Title: Proteins in a nuclear extract of human HEK293 cells [1-202 of 1213]

Nuclei were isolated from human embryonic kidney HEK293 cells with a mild detergent buffer. Nuclear proteins were then extracted in high salt and identified by label-free mass spectrometry. HEK293 is a widely used adherent cell line.

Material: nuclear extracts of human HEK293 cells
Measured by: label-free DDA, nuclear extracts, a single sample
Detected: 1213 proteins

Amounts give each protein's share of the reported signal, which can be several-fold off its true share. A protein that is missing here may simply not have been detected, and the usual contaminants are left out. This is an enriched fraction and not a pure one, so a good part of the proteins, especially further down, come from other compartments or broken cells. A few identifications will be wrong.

1. HNRNPA2B1 – Heterogeneous nuclear ribonucleoproteins A2/B1 [P22626]  4.7%
2. HNRNPA1/HNRNPA1L2 – Heterogeneous nuclear ribonucleoprotein A1 [P09651]  4.6%
3. ACTG1/ACTB – Actin, cytoplasmic 2 [P63261]  4.6%
4. MYH9 – Myosin-9 [P35579]  2.4%
5. HSPA8 – Heat shock cognate 71 kDa protein [P11142]  1.9%
6. SFPQ – Splicing factor, proline- and glutamine-rich [P23246]  1.8%
7. NPM1 – Nucleophosmin [P06748]  1.8%
8. ANXA6 – Annexin A6 [P08133]  1.8%
9. H1-5 – Histone H1.5 [P16401]  1.7%
10. XRCC6 – X-ray repair cross-complementing protein 6 [P12956]  1.7%
11. HNRNPD – Heterogeneous nuclear ribonucleoprotein D0 [Q14103]  1.6%
12. NCL – Nucleolin [P19338]  1.6%
13. HNRNPU – Heterogeneous nuclear ribonucleoprotein U [Q00839]  1.3%
14. H1-3 – Histone H1.3 [P16402]  1.3%
15. SET – Protein SET [Q01105]  1.2%
16. HNRNPA3 – Heterogeneous nuclear ribonucleoprotein A3 [P51991]  1.2%
17. XRCC5 – X-ray repair cross-complementing protein 5 [P13010]  1.2%
18. PARP1 – Poly [ADP-ribose] polymerase 1 [P09874]  1.1%
19. SRSF3 – Serine/arginine-rich splicing factor 3 [P84103]  1.1%
20. TOP1 – DNA topoisomerase 1 [P11387]  1%
21. H4C1 – Histone H4 [P62805]  1%
22. H2BC14/H2BC15/H2BC9/… – Histone H2B type 1-M [Q99879]  0.93%
23. DHX9 – ATP-dependent RNA helicase A [Q08211]  0.87%
24. ALYREF – THO complex subunit 4 [Q86V81]  0.68%
25. HNRNPK – Heterogeneous nuclear ribonucleoprotein K [P61978]  0.66%
26. FUS – RNA-binding protein FUS [P35637]  0.64%
27. GAPDH – Glyceraldehyde-3-phosphate dehydrogenase [P04406]  0.64%
28. VCP – Transitional endoplasmic reticulum ATPase [P55072]  0.59%
29. H2AC20/H2AC18 – Histone H2A type 2-C [Q16777]  0.59%
30. SNRPD1 – Small nuclear ribonucleoprotein Sm D1 [P62314]  0.56%
31. SRSF1 – Serine/arginine-rich splicing factor 1 [Q07955]  0.55%
32. HNRNPL – Heterogeneous nuclear ribonucleoprotein L [P14866]  0.55%
33. NONO – Non-POU domain-containing octamer-binding protein [Q15233]  0.54%
34. CSNK2A1/CSNK2A3 – Casein kinase II subunit alpha [P68400]  0.53%
35. HSP90AA1 – Heat shock protein HSP 90-alpha [P07900]  0.52%
36. HSPD1 – 60 kDa heat shock protein, mitochondrial [P10809]  0.52%
37. MDH2 – Malate dehydrogenase, mitochondrial [P40926]  0.51%
38. MYH10 – Myosin-10 [P35580]  0.49%
39. SRSF6 – Serine/arginine-rich splicing factor 6 [Q13247]  0.49%
40. SUB1 – Activated RNA polymerase II transcriptional coactivator p15 [P53999]  0.48%
41. DDX17 – Probable ATP-dependent RNA helicase DDX17 [Q92841]  0.47%
42. EEF1A1/EEF1A1P5 – Elongation factor 1-alpha 1 [P68104]  0.47%
43. DDX5 – Probable ATP-dependent RNA helicase DDX5 [P17844]  0.47%
44. ILF3 – Interleukin enhancer-binding factor 3 [Q12906]  0.47%
45. H3C15/H3-3A/H3C1/… – Histone H3.2 [Q71DI3]  0.45%
46. PRKDC – DNA-dependent protein kinase catalytic subunit [P78527]  0.44%
47. HNRNPR – Heterogeneous nuclear ribonucleoprotein R [O43390]  0.43%
48. SPTAN1 – Spectrin alpha chain, non-erythrocytic 1 [Q13813]  0.42%
49. DEK – Protein DEK [P35659]  0.39%
50. PDIA3 – Protein disulfide-isomerase A3 [P30101]  0.39%
51. SRSF8 – Serine/arginine-rich splicing factor 8 [Q9BRL6]  0.39%
52. RCC1 – Regulator of chromosome condensation [P18754]  0.39%
53. RAN – GTP-binding nuclear protein Ran [P62826]  0.38%
54. GRAP2 – GRB2-related adapter protein 2 [O75791]  0.38%
55. HSPE1 – 10 kDa heat shock protein, mitochondrial [P61604]  0.36%
56. FLNA – Filamin-A [P21333]  0.35%
57. SYNCRIP – Heterogeneous nuclear ribonucleoprotein Q [O60506]  0.35%
58. SPTBN1 – Spectrin beta chain, non-erythrocytic 1 [Q01082]  0.34%
59. ATP5F1B – ATP synthase F(1) complex subunit beta, mitochondrial [P06576]  0.34%
60. HMGB1 – High mobility group protein B1 [P09429]  0.34%
61. RBMX/RBMXL1 – RNA-binding motif protein, X chromosome [P38159]  0.33%
62. SSRP1 – FACT complex subunit SSRP1 [Q08945]  0.32%
63. HNRNPAB – Heterogeneous nuclear ribonucleoprotein A/B [Q99729]  0.32%
64. DDX39B – Spliceosome RNA helicase DDX39B [Q13838]  0.32%
65. HMGB2 – High mobility group protein B2 [P26583]  0.32%
66. HNRNPH1 – Heterogeneous nuclear ribonucleoprotein H [P31943]  0.31%
67. PTBP1 – Polypyrimidine tract-binding protein 1 [P26599]  0.31%
68. PRPF8 – Pre-mRNA-processing-splicing factor 8 [Q6P2Q9]  0.29%
69. PPIA – Peptidyl-prolyl cis-trans isomerase A [P62937]  0.29%
70. HSPA5 – Endoplasmic reticulum chaperone BiP [P11021]  0.29%
71. HSP90AB1 – Heat shock protein HSP 90-beta [P08238]  0.29%
72. HNRNPA0 – Heterogeneous nuclear ribonucleoprotein A0 [Q13151]  0.28%
73. PPIB – Peptidyl-prolyl cis-trans isomerase B [P23284]  0.28%
74. H1-10 – Histone H1.10 [Q92522]  0.28%
75. GOT2 – Aspartate aminotransferase, mitochondrial [P00505]  0.28%
76. EIF2S3/EIF2S3B – Eukaryotic translation initiation factor 2 subunit 3 [P41091]  0.28%
77. SNRNP200 – U5 small nuclear ribonucleoprotein 200 kDa helicase [O75643]  0.27%
78. ILF2 – Interleukin enhancer-binding factor 2 [Q12905]  0.27%
79. RPL22 – Large ribosomal subunit protein eL22 [P35268]  0.27%
80. CLTC – Clathrin heavy chain 1 [Q00610]  0.27%
81. ACTN4 – Alpha-actinin-4 [O43707]  0.27%
82. ELAVL1 – ELAV-like protein 1 [Q15717]  0.26%
83. MTHFD1 – C-1-tetrahydrofolate synthase, cytoplasmic [P11586]  0.26%
84. SRP14 – Signal recognition particle 14 kDa protein [P37108]  0.26%
85. PSIP1 – PC4 and SFRS1-interacting protein [O75475]  0.25%
86. USP39 – Ubiquitin carboxyl-terminal hydrolase 39 [Q53GS9]  0.24%
87. CSNK2A2 – Casein kinase II subunit alpha' [P19784]  0.24%
88. ACTC1/ACTG2/ACTA1/… – Actin, alpha cardiac muscle 1 [P68032]  0.24%
89. RPA1 – Replication protein A 70 kDa DNA-binding subunit [P27694]  0.23%
90. C1QBP – Complement component 1 Q subcomponent-binding protein, mitochondrial [Q07021]  0.23%
91. RACK1 – Small ribosomal subunit protein RACK1 [P63244]  0.23%
92. DDX21 – Nucleolar RNA helicase 2 [Q9NR30]  0.23%
93. SUPT16H – FACT complex subunit SPT16 [Q9Y5B9]  0.23%
94. ENO1 – Alpha-enolase [P06733]  0.22%
95. FBL – rRNA 2'-O-methyltransferase fibrillarin [P22087]  0.22%
96. RPSA/RPSA2 – Small ribosomal subunit protein uS2 [P08865]  0.22%
97. TAF15 – TATA-binding protein-associated factor 2N [Q92804]  0.22%
98. MCM3 – DNA replication licensing factor MCM3 [P25205]  0.21%
99. STIP1 – Stress-induced-phosphoprotein 1 [P31948]  0.21%
100. SNRNP70 – U1 small nuclear ribonucleoprotein 70 kDa [P08621]  0.21%
101. NAP1L1 – Nucleosome assembly protein 1-like 1 [P55209]  0.21%
102. NAP1L4 – Nucleosome assembly protein 1-like 4 [Q99733]  0.2%
103. RBM3 – RNA-binding protein 3 [P98179]  0.2%
104. THRAP3 – Thyroid hormone receptor-associated protein 3 [Q9Y2W1]  0.2%
105. NACA – Nascent polypeptide-associated complex subunit alpha, muscle-specific form [E9PAV3]  0.2%
106. SNRPD2 – Small nuclear ribonucleoprotein Sm D2 [P62316]  0.2%
107. RCC2 – Protein RCC2 [Q9P258]  0.19%
108. FLNB – Filamin-B [O75369]  0.19%
109. CORO1A – Coronin-1A [P31146]  0.19%
110. HSP90B1 – Endoplasmin [P14625]  0.19%
111. YWHAE – 14-3-3 protein epsilon [P62258]  0.18%
112. PKM – Pyruvate kinase PKM [P14618]  0.18%
113. MCM7 – DNA replication licensing factor MCM7 [P33993]  0.18%
114. MCM2 – DNA replication licensing factor MCM2 [P49736]  0.18%
115. SRSF7 – Serine/arginine-rich splicing factor 7 [Q16629]  0.17%
116. SF3B3 – Splicing factor 3B subunit 3 [Q15393]  0.17%
117. SNRPA – U1 small nuclear ribonucleoprotein A [P09012]  0.17%
118. RPS7 – Small ribosomal subunit protein eS7 [P62081]  0.16%
119. TOP2B – DNA topoisomerase 2-beta [Q02880]  0.16%
120. PRDX3 – Thioredoxin-dependent peroxide reductase, mitochondrial [P30048]  0.16%
121. DKC1 – H/ACA ribonucleoprotein complex subunit DKC1 [O60832]  0.16%
122. SRRM1 – Serine/arginine repetitive matrix protein 1 [Q8IYB3]  0.16%
123. NOP56 – Nucleolar protein 56 [O00567]  0.16%
124. PRPF19 – Pre-mRNA-processing factor 19 [Q9UMS4]  0.16%
125. MCM5 – DNA replication licensing factor MCM5 [P33992]  0.16%
126. DHX15 – ATP-dependent RNA helicase DHX15 [O43143]  0.16%
127. SNRPD3 – Small nuclear ribonucleoprotein Sm D3 [P62318]  0.16%
128. HNRNPH3 – Heterogeneous nuclear ribonucleoprotein H3 [P31942]  0.16%
129. KHDRBS1 – KH domain-containing, RNA-binding, signal transduction-associated protein 1 [Q07666]  0.16%
130. EMG1 – Ribosomal RNA small subunit methyltransferase NEP1 [Q92979]  0.15%
131. HNRNPDL – Heterogeneous nuclear ribonucleoprotein D-like [O14979]  0.15%
132. SRRT – Serrate RNA effector molecule homolog [Q9BXP5]  0.15%
133. EIF2S1 – Eukaryotic translation initiation factor 2 subunit 1 [P05198]  0.15%
134. SHMT2 – Serine hydroxymethyltransferase, mitochondrial [P34897]  0.15%
135. EFTUD2 – 116 kDa U5 small nuclear ribonucleoprotein component [Q15029]  0.15%
136. CFL1 – Cofilin-1 [P23528]  0.15%
137. HP1BP3 – Heterochromatin protein 1-binding protein 3 [Q5SSJ5]  0.15%
138. RBBP4 – Histone-binding protein RBBP4 [Q09028]  0.15%
139. TRA2B – Transformer-2 protein homolog beta [P62995]  0.15%
140. TFAM – Transcription factor A, mitochondrial [Q00059]  0.14%
141. VRK1 – Serine/threonine-protein kinase VRK1 [Q99986]  0.14%
142. CALR – Calreticulin [P27797]  0.14%
143. IFI16 – Gamma-interferon-inducible protein 16 [Q16666]  0.13%
144. LYAR – Cell growth-regulating nucleolar protein [Q9NX58]  0.13%
145. SF3A1 – Splicing factor 3A subunit 1 [Q15459]  0.13%
146. BTF3 – Transcription factor BTF3 [P20290]  0.13%
147. TOP2A – DNA topoisomerase 2-alpha [P11388]  0.13%
148. RPA2 – Replication protein A 32 kDa subunit [P15927]  0.13%
149. TUBA1B/TUBA1C/TUBA4A – Tubulin alpha-1B chain [P68363]  0.13%
150. RPL23A – Large ribosomal subunit protein uL23 [P62750]  0.13%
151. SND1 – Staphylococcal nuclease domain-containing protein 1 [Q7KZF4]  0.13%
152. MCM4 – DNA replication licensing factor MCM4 [P33991]  0.13%
153. UBA52/RPS27A/UBB/… – Ubiquitin-ribosomal protein eL40 fusion protein [P62987]  0.12%
154. HADH – Hydroxyacyl-coenzyme A dehydrogenase, mitochondrial [Q16836]  0.12%
155. LCP1 – Plastin-2 [P13796]  0.12%
156. HNRNPC – Heterogeneous nuclear ribonucleoproteins C1/C2 [P07910]  0.12%
157. BCLAF1 – Bcl-2-associated transcription factor 1 [Q9NYF8]  0.12%
158. GANAB – Neutral alpha-glucosidase AB [Q14697]  0.12%
159. SAFB – Scaffold attachment factor B1 [Q15424]  0.12%
160. SRSF5 – Serine/arginine-rich splicing factor 5 [Q13243]  0.12%
161. SARNP – SAP domain-containing ribonucleoprotein [P82979]  0.12%
162. DLD – Dihydrolipoyl dehydrogenase, mitochondrial [P09622]  0.12%
163. CIRBP – Cold-inducible RNA-binding protein [Q14011]  0.11%
164. HSPA1B/HSPA1A – Heat shock 70 kDa protein 1B [P0DMV9]  0.11%
165. PDIA4 – Protein disulfide-isomerase A4 [P13667]  0.11%
166. LDHB – L-lactate dehydrogenase B chain [P07195]  0.11%
167. PDIA6 – Protein disulfide-isomerase A6 [Q15084]  0.11%
168. ALDOA – Fructose-bisphosphate aldolase A [P04075]  0.11%
169. MCM6 – DNA replication licensing factor MCM6 [Q14566]  0.11%
170. P4HB – Protein disulfide-isomerase [P07237]  0.11%
171. PGK1 – Phosphoglycerate kinase 1 [P00558]  0.11%
172. HSPA9 – Stress-70 protein, mitochondrial [P38646]  0.11%
173. FH – Fumarate hydratase, mitochondrial [P07954]  0.11%
174. PRPF40A – Pre-mRNA-processing factor 40 homolog A [O75400]  0.1%
175. SERBP1 – SERPINE1 mRNA-binding protein 1 [Q8NC51]  0.1%
176. NOP2 – 28S rRNA (cytosine(4447)-C(5))-methyltransferase [P46087]  0.1%
177. SRRM2 – Serine/arginine repetitive matrix protein 2 [Q9UQ35]  0.1%
178. CBX3 – Chromobox protein homolog 3 [Q13185]  0.1%
179. TPR – Nucleoprotein TPR [P12270]  0.1%
180. THOC2 – THO complex subunit 2 [Q8NI27]  0.1%
181. LDHA – L-lactate dehydrogenase A chain [P00338]  0.098%
182. PRDX1 – Peroxiredoxin-1 [Q06830]  0.097%
183. WDR1 – WD repeat-containing protein 1 [O75083]  0.097%
184. TUBB – Tubulin beta chain [P07437]  0.096%
185. EWSR1 – RNA-binding protein EWS [Q01844]  0.096%
186. PFN1 – Profilin-1 [P07737]  0.095%
187. MSN – Moesin [P26038]  0.094%
188. H1-2 – Histone H1.2 [P16403]  0.092%
189. PPP1CA – Serine/threonine-protein phosphatase PP1-alpha catalytic subunit [P62136]  0.092%
190. ACIN1 – Apoptotic chromatin condensation inducer in the nucleus [Q9UKV3]  0.092%
191. SAFB2 – Scaffold attachment factor B2 [Q14151]  0.091%
192. CORO1C – Coronin-1C [Q9ULV4]  0.09%
193. YWHAZ – 14-3-3 protein zeta/delta [P63104]  0.089%
194. ECH1 – Delta(3,5)-Delta(2,4)-dienoyl-CoA isomerase, mitochondrial [Q13011]  0.088%
195. THYN1 – Thymocyte nuclear protein 1 [Q9P016]  0.087%
196. DDX3X/DDX3Y – ATP-dependent RNA helicase DDX3X [O00571]  0.086%
197. NAT10 – RNA cytidine acetyltransferase [Q9H0A0]  0.086%
198. EIF2S2 – Eukaryotic translation initiation factor 2 subunit 2 [P20042]  0.083%
199. CS – Citrate synthase, mitochondrial [O75390]  0.082%
200. RSL1D1 – Ribosomal L1 domain-containing protein 1 [O76021]  0.082%
201. NOP58 – Nucleolar protein 58 [Q9Y2X3]  0.08%
202. SF3B2 – Splicing factor 3B subunit 2 [Q13435]  0.079%

hnRNPs, splicing factors, nucleolar proteins (NPM1, NCL), linker and core histones, and the Ku heterodimer (XRCC5, XRCC6) dominate the list. Some cytoskeletal, cytosolic and mitochondrial proteins are also present, such as MYH9, GAPDH, HSPD1 and MDH2. They indicate that the extract is a crude nuclear fraction. Values are each protein's share of the total signal in a single sample, not absolute amounts.